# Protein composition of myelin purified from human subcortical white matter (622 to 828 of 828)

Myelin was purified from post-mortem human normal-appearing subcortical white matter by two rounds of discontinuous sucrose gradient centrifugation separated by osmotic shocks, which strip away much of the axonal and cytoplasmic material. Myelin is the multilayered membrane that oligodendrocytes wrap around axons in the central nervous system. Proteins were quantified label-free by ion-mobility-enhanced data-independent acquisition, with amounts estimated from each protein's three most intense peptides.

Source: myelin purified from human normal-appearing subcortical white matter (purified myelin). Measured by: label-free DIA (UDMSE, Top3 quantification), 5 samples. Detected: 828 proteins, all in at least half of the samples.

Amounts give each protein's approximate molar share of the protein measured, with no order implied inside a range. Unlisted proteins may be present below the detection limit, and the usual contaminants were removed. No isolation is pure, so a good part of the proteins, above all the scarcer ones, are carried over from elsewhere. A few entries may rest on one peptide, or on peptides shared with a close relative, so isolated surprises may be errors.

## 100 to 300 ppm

| Gene name | Name | Known location |
| --- | --- | --- |
| ABHD10 | Palmitoyl-protein thioesterase ABHD10, mitochondrial | mitochondrion |
| ACAT1 | Acetyl-CoA acetyltransferase, mitochondrial | mitochondrion |
| AKR7A2 | Aflatoxin B1 aldehyde reductase member 2 | mitochondrion and Golgi |
| APMAP | Adipocyte plasma membrane-associated protein | membrane |
| ARL8A | ADP-ribosylation factor-like protein 8A | late endosome membrane and lysosome |
| ARPC3 | Actin-related protein 2/3 complex subunit 3 | cytoplasm and cytoskeleton |
| ATP1A4 | Sodium/potassium-transporting ATPase subunit alpha-4 | cell membrane |
| ATP2B1 | Plasma membrane calcium-transporting ATPase 1 | cell membrane and basolateral cell membrane |
| ATP2B3 | Plasma membrane calcium-transporting ATPase 3 | cell membrane and presynaptic cell membrane |
| ATP6V1B1 | V-type proton ATPase subunit B, kidney isoform | apical cell membrane and basolateral cell membrane |
| ATP6V1C1 | V-type proton ATPase subunit C 1 | cytoplasmic vesicle and secretory vesicle |
| CA14 | Carbonic anhydrase 14 | membrane |
| CACNA1I | Voltage-dependent T-type calcium channel subunit alpha-1I | membrane |
| CACYBP | Calcyclin-binding protein | nucleus and cytoplasm |
| CAPNS1 | Calpain small subunit 1 | cytoplasm and cell membrane |
| CAPZA2 | F-actin-capping protein subunit alpha-2 |  |
| CAPZB | F-actin-capping protein subunit beta | cytoplasm and cytoskeleton |
| CGN | Cingulin | cell junction and tight junction |
| CHCHD3 | MICOS complex subunit MIC19 | mitochondrion and cytoplasm |
| CLASP2 | CLIP-associating protein 2 | cytoplasm and cytoskeleton |
| CLU | Clusterin | secreted and cytoplasm |
| CNRIP1 | CB1 cannabinoid receptor-interacting protein 1 |  |
| CRIP2 | Cysteine-rich protein 2 |  |
| CRYM | Ketimine reductase mu-crystallin | cytoplasm |
| DCTN3 | Dynactin subunit 3 | cytoplasm and cytoskeleton |
| DDAH1 | N(G),N(G)-dimethylarginine dimethylaminohydrolase 1 |  |
| DNM1L | Dynamin-1-like protein | cytoplasm and cytosol |
| ECHS1 | Enoyl-CoA hydratase, mitochondrial | mitochondrion |
| ELMO1 | Engulfment and cell motility protein 1 | cytoplasm and cell membrane |
| FAM177A1 | Protein FAM177A1 |  |
| FXYD6 | FXYD domain-containing ion transport regulator 6 | cell membrane |
| GET3 | ATPase GET3 | cytoplasm and endoplasmic reticulum |
| GRHPR | Glyoxylate reductase/hydroxypyruvate reductase |  |
| GSTM3 | Glutathione S-transferase Mu 3 | cytoplasm |
| HBG1 | Hemoglobin subunit gamma-1 |  |
| HEBP1 | Heme-binding protein 1 | cytoplasm |
| HECTD4 | Probable E3 ubiquitin-protein ligase HECTD4 | membrane |
| HNRNPA2B1 | Heterogeneous nuclear ribonucleoproteins A2/B1 | nucleus and nucleoplasm |
| HPCAL1 | Hippocalcin-like protein 1 | membrane |
| KBTBD11 | Kelch repeat and BTB domain-containing protein 11 |  |
| KCNA1 | Potassium voltage-gated channel subfamily A member 1 | cell membrane and membrane |
| KIF5A | Kinesin heavy chain isoform 5A | cytoplasm and perinuclear region |
| KIF5C | Kinesin heavy chain isoform 5C | cytoplasm and cytoskeleton |
| KLK6 | Kallikrein-6 | secreted and nucleus |
| KRT7 | Keratin, type II cytoskeletal 7 | cytoplasm |
| LPAR1 | Lysophosphatidic acid receptor 1 | cell surface and cell membrane |
| MAP2K1 | Dual specificity mitogen-activated protein kinase kinase 1 | cytoplasm and cytoskeleton |
| MAP2K4 | Dual specificity mitogen-activated protein kinase kinase 4 | cytoplasm and nucleus |
| MAPK3 | Mitogen-activated protein kinase 3 | cytoplasm and nucleus |
| MT3 | Metallothionein-3 |  |
| NAP1L1 | Nucleosome assembly protein 1-like 1 | nucleus and melanosome |
| NDUFA5 | NADH dehydrogenase [ubiquinone] 1 alpha subcomplex subunit 5 | mitochondrion |
| NDUFA8 | NADH dehydrogenase [ubiquinone] 1 alpha subcomplex subunit 8 | mitochondrion |
| NDUFS7 | NADH dehydrogenase [ubiquinone] iron-sulfur protein 7, mitochondrial | mitochondrion |
| NDUFV2 | NADH dehydrogenase [ubiquinone] flavoprotein 2, mitochondrial | mitochondrion |
| OLA1 | Obg-like ATPase 1 | cytoplasm and nucleus |
| OTUB1 | Ubiquitin thioesterase OTUB1 | cytoplasm |
| OXCT1 | Succinyl-CoA:3-ketoacid coenzyme A transferase 1, mitochondrial | mitochondrion |
| P2RX7 | P2X purinoceptor 7 | cell membrane |
| PAFAH1B2 | Platelet-activating factor acetylhydrolase IB subunit alpha2 | cytoplasm |
| PIP4K2B | Phosphatidylinositol 5-phosphate 4-kinase type-2 beta | endoplasmic reticulum and cell membrane |
| PPIAL4A | Peptidyl-prolyl cis-trans isomerase A-like 4A | cytoplasm |
| PPP2R2A | Serine/threonine-protein phosphatase 2A 55 kDa regulatory subunit B alpha isoform |  |
| PRKACB | cAMP-dependent protein kinase catalytic subunit beta | cytoplasm and cell membrane |
| PRXL2A | Peroxiredoxin-like 2A | cytoplasm and secreted |
| PURA | Transcriptional activator protein Pur-alpha | nucleus |
| RAB11A | Ras-related protein Rab-11A | cell membrane and endosome membrane |
| RAB4A | Ras-related protein Rab-4A | membrane and cytoplasm |
| RBP1 | Retinol-binding protein 1 | cytoplasm and lipid droplet |
| RPL12 | Large ribosomal subunit protein uL11 | cytoplasm |
| RPL18 | Large ribosomal subunit protein eL18 | cytoplasm and cytosol |
| RPL30 | Large ribosomal subunit protein eL30 | cytoplasm |
| SAR1A | Small COPII coat GTPase SAR1A | endoplasmic reticulum and Golgi |
| SEPTIN5 | Septin-5 | cytoplasm and cytoskeleton |
| SLC25A31 | ADP/ATP translocase 4 | mitochondrion and membrane |
| SNRPD3 | Small nuclear ribonucleoprotein Sm D3 | cytoplasm and cytosol |
| SPTBN2 | Spectrin beta chain, non-erythrocytic 2 | cytoplasm and cytoskeleton |
| SRI | Sorcin | cytoplasm and sarcoplasmic reticulum membrane |
| SSBP1 | Single-stranded DNA-binding protein, mitochondrial | mitochondrion |
| STRAP | Serine-threonine kinase receptor-associated protein | cytoplasm and nucleus |
| SYN2 | Synapsin-2 | synapse |
| TAGLN3 | Transgelin-3 |  |
| TALDO1 | Transaldolase | nucleus and cytoplasm |
| TDP2 | Tyrosyl-DNA phosphodiesterase 2 | nucleus and pml body |
| TRAP1 | Heat shock protein 75 kDa, mitochondrial | mitochondrion |
| UBA1 | Ubiquitin-like modifier-activating enzyme 1 | cytoplasm and mitochondrion |
| UBE2V2 | Ubiquitin-conjugating enzyme E2 variant 2 |  |
| YES1 | Tyrosine-protein kinase Yes | cell membrane and cytoplasm |
| YKT6 | Synaptobrevin homolog YKT6 | cytoplasm and cytosol |

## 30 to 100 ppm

| Gene | Description | Known location |
| --- | --- | --- |
| ABAT | 4-aminobutyrate aminotransferase, mitochondrial | mitochondrion |
| ACTN3 | Alpha-actinin-3 |  |
| ACTR10 | Actin-related protein 10 | cytoplasm and cytoskeleton |
| ALDH2 | Aldehyde dehydrogenase, mitochondrial | mitochondrion |
| ALDH9A1 | 4-trimethylaminobutyraldehyde dehydrogenase | cytoplasm and cytosol |
| AP1B1 | AP-1 complex subunit beta-1 | Golgi and cytoplasmic vesicle |
| APOO | MICOS complex subunit MIC26 | mitochondrion and secreted |
| ARL1 | ADP-ribosylation factor-like protein 1 | Golgi and membrane |
| ARPC1A | Actin-related protein 2/3 complex subunit 1A | cytoplasm and cytoskeleton |
| ARPC5L | Actin-related protein 2/3 complex subunit 5-like protein | cytoplasm and cytoskeleton |
| ATP6V1D | V-type proton ATPase subunit D | membrane and cytoplasmic vesicle |
| C1QBP | Complement component 1 Q subcomponent-binding protein, mitochondrial | mitochondrion and nucleus |
| CAMK1D | Calcium/calmodulin-dependent protein kinase type 1D | cytoplasm and nucleus |
| CMPK1 | UMP-CMP kinase | nucleus and cytoplasm |
| DIRAS2 | GTP-binding protein Di-Ras2 | cell membrane |
| ECH1 | Delta(3,5)-Delta(2,4)-dienoyl-CoA isomerase, mitochondrial | mitochondrion and peroxisome |
| EIF4A1 | Eukaryotic initiation factor 4A-I | cytoplasm and perinuclear region |
| EIF4A2 | Eukaryotic initiation factor 4A-II |  |
| EIF4H | Eukaryotic translation initiation factor 4H | cytoplasm and perinuclear region |
| ENO3 | Beta-enolase | cytoplasm |
| ERLIN2 | Erlin-2 | endoplasmic reticulum |
| FKBP3 | Peptidyl-prolyl cis-trans isomerase FKBP3 | nucleus |
| GAP43 | Neuromodulin | cell membrane and cell projection |
| GNAI3 | Guanine nucleotide-binding protein G(i) subunit alpha-3 | cytoplasm and cell membrane |
| GNAL | Guanine nucleotide-binding protein G(olf) subunit alpha | cell membrane |
| GNB3 | Guanine nucleotide-binding protein G(I)/G(S)/G(T) subunit beta-3 |  |
| GPD1 | Glycerol-3-phosphate dehydrogenase [NAD(+)], cytoplasmic | cytoplasm |
| GUK1 | Guanylate kinase | photoreceptor inner segment and cytoplasm |
| HMGB2 | High mobility group protein B2 | nucleus and chromosome |
| HPCAL4 | Hippocalcin-like protein 4 |  |
| HSD17B10 | 3-hydroxyacyl-CoA dehydrogenase type-2 | mitochondrion |
| HSD17B4 | Peroxisomal multifunctional enzyme type 2 | peroxisome |
| HSP90AA4P | Putative heat shock protein HSP 90-alpha A4 | cytoplasm |
| HSP90AB4P | Putative heat shock protein HSP 90-beta 4 | cytoplasm |
| HSPA12B | Heat shock 70 kDa protein 12B |  |
| KCNA3 | Potassium voltage-gated channel subfamily A member 3 | cell membrane and cytoplasm |
| KIF2A | Kinesin-like protein KIF2A | cytoplasm and cytoskeleton |
| KRT19 | Keratin, type I cytoskeletal 19 |  |
| LAMP1 | Lysosome-associated membrane glycoprotein 1 | lysosome and endosome membrane |
| MAP2K2 | Dual specificity mitogen-activated protein kinase kinase 2 | cytoplasm and membrane |
| MAPK10 | Mitogen-activated protein kinase 10 | cytoplasm and membrane |
| MYH11 | Myosin-11 | melanosome |
| MYL6B | Myosin light chain 6B |  |
| NAPEPLD | N-acyl-phosphatidylethanolamine-hydrolyzing phospholipase D | Golgi and early endosome membrane |
| NDRG2 | Protein NDRG2 | cytoplasm and perinuclear region |
| NDUFA11 | NADH dehydrogenase [ubiquinone] 1 alpha subcomplex subunit 11 | mitochondrion |
| NDUFA6 | NADH dehydrogenase [ubiquinone] 1 alpha subcomplex subunit 6 | mitochondrion |
| NDUFB1 | NADH dehydrogenase [ubiquinone] 1 beta subcomplex subunit 1 | mitochondrion |
| NDUFB4 | NADH dehydrogenase [ubiquinone] 1 beta subcomplex subunit 4 | mitochondrion |
| PALM | Paralemmin-1 | cell membrane and cell projection |
| PCBP2 | Poly(rC)-binding protein 2 | nucleus and cytoplasm |
| PEA15 | Astrocytic phosphoprotein PEA-15 | cytoplasm |
| PGRMC2 | Membrane-associated progesterone receptor component 2 | membrane and nucleus |
| PICALM | Phosphatidylinositol-binding clathrin assembly protein | cell membrane and membrane |
| PIP5K1C | Phosphatidylinositol 4-phosphate 5-kinase type-1 gamma | cell membrane and endomembrane system |
| PLCB1 | 1-phosphatidylinositol 4,5-bisphosphate phosphodiesterase beta-1 | nucleus and cytoplasm |
| PMFBP1 | Polyamine-modulated factor 1-binding protein 1 | cell projection and cilium |
| PMVK | Phosphomevalonate kinase | cytoplasm and cytosol |
| PPP1CC | Serine/threonine-protein phosphatase PP1-gamma catalytic subunit | cytoplasm and nucleus |
| PPP2R2D | Serine/threonine-protein phosphatase 2A 55 kDa regulatory subunit B delta isoform | cytoplasm |
| PRDX4 | Peroxiredoxin-4 | cytoplasm and endoplasmic reticulum |
| PRKCE | Protein kinase C epsilon type | cytoplasm and cytoskeleton |
| PSMC3 | 26S proteasome regulatory subunit 6A | cytoplasm and nucleus |
| PSMC6 | 26S proteasome regulatory subunit 10B | cytoplasm and nucleus |
| RAB1C | Putative Ras-related protein Rab-1C | membrane and cytoplasm |
| RAB2B | Ras-related protein Rab-2B | cell membrane and endoplasmic reticulum |
| RAB33B | Ras-related protein Rab-33B | Golgi and preautophagosomal structure membrane |
| RAB39A | Ras-related protein Rab-39A | cell membrane and cytoplasmic vesicle |
| RAB3A | Ras-related protein Rab-3A | cytoplasm and cytosol |
| RAB3B | Ras-related protein Rab-3B | cell membrane and Golgi |
| RAB43 | Ras-related protein Rab-43 | cytoplasmic vesicle and phagosome |
| RAB6B | Ras-related protein Rab-6B | Golgi and endoplasmic reticulum |
| RAB8A | Ras-related protein Rab-8A | cell membrane and Golgi |
| RACK1 | Small ribosomal subunit protein RACK1 | cell membrane and cytoplasm |
| RAP1GDS1 | Rap1 GTPase-GDP dissociation stimulator 1 | cytoplasm and cytosol |
| RAP2B | Ras-related protein Rap-2b | recycling endosome membrane |
| RAP2C | Ras-related protein Rap-2c | cytoplasm and recycling endosome membrane |
| REV1 | DNA repair protein REV1 | nucleus |
| RPL13 | Large ribosomal subunit protein eL13 | cytoplasm |
| RPL4 | Large ribosomal subunit protein uL4 | cytoplasm |
| RPLP0 | Large ribosomal subunit protein uL10 | nucleus and cytoplasm |
| RPS3 | Small ribosomal subunit protein uS3 | cytoplasm and nucleus |
| RTRAF | RNA transcription, translation and transport factor protein | nucleus and cytoplasm |
| RUSC2 | AP-4 complex accessory subunit RUSC2 | cytoplasm and cytosol |
| SDHB | Succinate dehydrogenase [ubiquinone] iron-sulfur subunit, mitochondrial | mitochondrion |
| SEC14L2 | SEC14-like protein 2 | cytoplasm and nucleus |
| SEPTIN14 | Septin-14 | cytoplasm and cytoskeleton |
| SEPTIN3 | Neuronal-specific septin-3 | cytoplasm and cytoskeleton |
| SFXN3 | Sideroflexin-3 | mitochondrion |
| SH3GL2 | Endophilin-A1 | cytoplasm and membrane |
| SH3GLB2 | Endophilin-B2 | cytoplasm |
| SKP1 | S-phase kinase-associated protein 1 |  |
| SNAP91 | Clathrin coat assembly protein AP180 | cell membrane and membrane |
| STX4 | Syntaxin-4 | cell membrane and cell projection |
| SYT1 | Synaptotagmin-1 | cytoplasmic vesicle and secretory vesicle membrane |
| TOLLIP | Toll-interacting protein | cytoplasm and endosome |
| TRIM10 | Tripartite motif-containing protein 10 | cytoplasm |
| TUBB8 | Tubulin beta-8 chain | cytoplasm and cytoskeleton |
| UBE2V1 | Ubiquitin-conjugating enzyme E2 variant 1 | nucleus |
| ZNF469 | Zinc finger protein 469 | nucleus |

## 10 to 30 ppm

| Gene | Protein | Known location |
| --- | --- | --- |
| ACTR3B | Actin-related protein 3B | cytoplasm and cytoskeleton |
| CYRIA | CYFIP-related Rac1 interactor A | membrane |
| GLUD2 | Glutamate dehydrogenase 2, mitochondrial | mitochondrion |
| KRT20 | Keratin, type I cytoskeletal 20 | cytoplasm |
| KRT8 | Keratin, type II cytoskeletal 8 | cytoplasm and nucleus |
| PPP2R2B | Serine/threonine-protein phosphatase 2A 55 kDa regulatory subunit B beta isoform | cytoplasm and cytoskeleton |
| PPP3CA | Protein phosphatase 3 catalytic subunit alpha | cytoplasm and cell membrane |
| RAB30 | Ras-related protein Rab-30 | membrane and Golgi |
| RUFY1 | RUN and FYVE domain-containing protein 1 | early endosome membrane |
| STX2 | Syntaxin-2 | membrane |
| TUBA3C | Tubulin alpha-3C chain | cytoplasm and cytoskeleton |
| WASHC4 | WASH complex subunit 4 | early endosome |

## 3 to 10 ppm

| Gene | Protein name | Known location |
| --- | --- | --- |
| GNA12 | Guanine nucleotide-binding protein subunit alpha-12 | cell membrane and lateral cell membrane |
| GNAT2 | Guanine nucleotide-binding protein G(t) subunit alpha-2 | cell projection and cilium |
| HSP90AB2P | Putative heat shock protein HSP 90-beta 2 | cytoplasm |
| NPHP3 | Nephrocystin-3 | cell projection and cilium |
| RAB13 | Ras-related protein Rab-13 | cell membrane and cytoplasmic vesicle membrane |
| TUBB1 | Tubulin beta-1 chain | cytoplasm and cytoskeleton |